**lpdV (Dihydrolipoyl dehydrogenase), Burkholderia cenocepacia**

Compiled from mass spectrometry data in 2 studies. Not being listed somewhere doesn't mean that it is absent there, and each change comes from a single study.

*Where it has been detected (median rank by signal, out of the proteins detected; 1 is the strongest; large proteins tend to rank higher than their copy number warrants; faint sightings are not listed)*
- cultured cells	rank 320 of 2200 (2 studies, 130 to 500)

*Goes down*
- Burkholderia cenocepacia K56-2 whole cells grown in LB | pglL deletion vs wild type | 1.6× (n=5)
- Burkholderia cenocepacia K56-2 whole cells grown in LB | OGC deletion vs wild type | 1.9× (n=5)
- Burkholderia cenocepacia K56-2 whole cells grown in LB | pglL and OGC double deletion vs wild type | 1.6× (n=5)